## Homo sapiens IGKV2D-28 Immunoglobulin kappa variable 2D-28

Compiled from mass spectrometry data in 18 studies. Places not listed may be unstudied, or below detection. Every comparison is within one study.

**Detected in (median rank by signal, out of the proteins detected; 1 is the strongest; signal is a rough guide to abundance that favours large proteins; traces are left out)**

- mural thrombus	rank 110 of 1700 (1 study)
- semen	rank 260 of 1800 (1 study)
- urinary bladder	rank 440 of 4600 (1 study)
- feces (microbial community with Homo sapiens)	rank 110 of 180 (2 studies)
- infrarenal aorta	rank 560 of 2300 (1 study)
- bile duct	rank 360 of 880 (1 study)
- intestine	rank 710 of 2600 (1 study)
- left ventricle myocardium	rank 540 of 800 (1 study)
- nasal secretions	rank 740 of 1400 (1 study)
- pancreatic neuroendocrine neoplasm	rank 1700 of 7000 (1 study)
- urine	rank 730 of 1300 (2 studies, 630 to 830)
- white matter	rank 4100 of 6900 (1 study)

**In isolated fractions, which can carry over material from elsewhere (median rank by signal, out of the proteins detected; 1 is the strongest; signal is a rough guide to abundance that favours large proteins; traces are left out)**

- lung, insoluble fraction	rank 220 of 1400 (1 study)

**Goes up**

- infrarenal abdominal aorta tissue from human adults; aneurysm tissue without thrombus vs control aorta: 2-fold (n=5)
- intestinal biopsies (ileum or colon) from newly diagnosed, treatment-naive patients and healthy controls; Crohn's disease vs healthy control: 1.9-fold (n=67)
- saliva of adults with stage III grade C periodontitis; 6 months after non-surgical periodontal treatment vs before treatment: 1.9-fold (n=10)
- urine of adult people; CKD stage 3 vs healthy controls: 4.6-fold (n=6)
- tissue-engineered human veins; reconditioning with whole blood vs decellularized: 3.5-fold (n=15)

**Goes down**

- surgically resected lung tissue from lung adenocarcinoma patients; lung adenocarcinoma vs matched adjacent normal lung: 5.7-fold (n=22)
- whole unstimulated saliva of healthy adults in an experimental gingivitis study; day 35 vs day 0: 3.6-fold (n=10)